fsaB Fructose-6-phosphate aldolase 2, Escherichia coli [P32669]

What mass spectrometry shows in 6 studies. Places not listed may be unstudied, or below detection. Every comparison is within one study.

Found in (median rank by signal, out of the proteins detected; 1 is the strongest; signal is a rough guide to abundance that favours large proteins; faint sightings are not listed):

- cultured cells — #1300 of 2000 (4 studies, 440 to 1700)

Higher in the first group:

- periplasmic hGH production (PhoA signal peptide) vs empty vector, in Escherichia coli W3110 Δrha cells carrying a rhamnose-inducible expression vector, grown in LB: quantified only in PhoA-hGH (n=3)
- human serum vs RPMI medium, 2 h, in Escherichia coli clinical strain B36 cells: 4.9x (n=6)
- human serum vs RPMI medium, 2 h, in Escherichia coli clinical strain MS14384 cells: 3.3x (n=6)
- human serum vs RPMI medium, 2 h, in Escherichia coli clinical strain MS14387 cells: 2.9x (n=6)

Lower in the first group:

- nitroxoline-resistant mutant M7 vs wild type, in Escherichia coli ATCC 25922 grown to early stationary phase in Mueller-Hinton broth: 1.9x (n=4)
- nitroxoline-resistant mutant M10 vs wild type, in Escherichia coli ATCC 25922 grown to early stationary phase in Mueller-Hinton broth: 3.1x (n=4)
- lyophilized vs flash-frozen cell pellets before bead-beating, in cultured Escherichia coli K-12 MG1655 cells grown in LB broth: 16x (n=5)